**Small ribosomal subunit protein uS4 (RPS9) in Bos taurus**

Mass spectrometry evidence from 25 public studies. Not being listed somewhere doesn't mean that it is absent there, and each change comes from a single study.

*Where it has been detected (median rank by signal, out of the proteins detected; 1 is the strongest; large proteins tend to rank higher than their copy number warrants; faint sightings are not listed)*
- granulosa cells — no. 88 of 4100 (1 study)
- submandibular gland — no. 110 of 3100 (1 study)
- soft palate epithelial cells (Bos taurus with Foot-and-mouth disease virus) — no. 110 of 2400 (1 study)
- MDBK cells — no. 140 of 3100 (1 study)
- MDBK cells (Bos taurus with Caprine alphaherpesvirus 1) — no. 170 of 3100 (1 study)
- endometrial epithelial cells — no. 150 of 1700 (1 study)
- cumulus cells — no. 180 of 2100 (1 study)
- anterior pituitary — no. 240 of 3800 (1 study)
- blastocyst — no. 290 of 2200 (2 studies, 67 to 510)
- rumen epithelium — no. 410 of 3000 (1 study)
- peripheral blood lymphocytes — no. 330 of 1900 (1 study)
- kidney — no. 650 of 5200 (1 study)
- testis — no. 700 of 4400 (1 study)
- milk somatic cells — no. 700 of 1500 (1 study)
- cerebral cortex — no. 720 of 1200 (1 study)
- corpus luteum — no. 1000 of 1700 (1 study)
- sperm — no. 1400 of 2500 (1 study)
- arcuate nucleus — no. 2000 of 4300 (1 study)

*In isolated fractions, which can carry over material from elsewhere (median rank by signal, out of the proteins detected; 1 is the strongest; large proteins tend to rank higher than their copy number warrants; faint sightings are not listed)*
- uterine fluid, extracellular vesicles — no. 210 of 1600 (2 studies, 140 to 280)
- heart, mitochondria — no. 560 of 3500 (1 study)

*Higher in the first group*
- estrous cycle day 3-4 vs day 1-2 — corpus luteum of German Fleckvieh dairy cows — 1.8× (n=8)
- pregnancy month >7 vs month 1-2 — corpus luteum of German Fleckvieh dairy cows — 1.8× (n=8)
- blastocyst vs 8-12 cell stage — pools of 4 in vivo-developed embryos from Holstein donor cows — 6.1× (n=4)

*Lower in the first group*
- estrous cycle day 8-12 vs day 5-7 — corpus luteum of German Fleckvieh dairy cows — 2× (n=8)
- heat inactivation after EV depletion vs no heat inactivation — small extracellular vesicles isolated by ultracentrifugation from foetal bovine serum — 2.6× (n=3)
- conventional differentiation medium vs undifferentiated myoblasts in myoblast medium — primary bovine myoblast lines derived from skeletal muscle and expanded in culture — 2.2× (n=2)

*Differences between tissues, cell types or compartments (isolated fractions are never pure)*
- outer cortex region 1 vs outer cortex region 2 — insoluble fraction of lens cortex fiber cells from bovine lenses — 3× higher (n=4)